# Chlorocebus sabaeus Ras homolog, mTORC1 binding (RHEB)

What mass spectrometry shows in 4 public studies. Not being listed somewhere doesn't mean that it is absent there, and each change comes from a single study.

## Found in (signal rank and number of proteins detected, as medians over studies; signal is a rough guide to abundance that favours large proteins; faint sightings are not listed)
- COS-7 cells | no. 1300 of 7900 (1 study)
- Vero E6 cells (Chlorocebus sabaeus with Severe acute respiratory syndrome coronavirus 2) | no. 1300 of 4400 (3 studies, 960 to 1800)
- Vero E6 cells | no. 1700 of 6100 (1 study)